== LPC O-18:3 ==

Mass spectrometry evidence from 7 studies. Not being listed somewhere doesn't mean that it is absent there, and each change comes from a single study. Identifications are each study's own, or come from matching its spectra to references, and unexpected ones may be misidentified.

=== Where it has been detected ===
  left ventricle (Homo sapiens): 2 studies
  skeletal muscle (Danio rerio): 1 study
  bone (Homo sapiens): 1 study
  liver (Mus musculus): 1 study
  heart (Mus musculus): 1 study
  bone marrow-derived macrophages (Mus musculus): 1 study

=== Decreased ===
  bone marrow-derived macrophages from mice; LPS plus IFNγ vs untreated: 7x (n=4)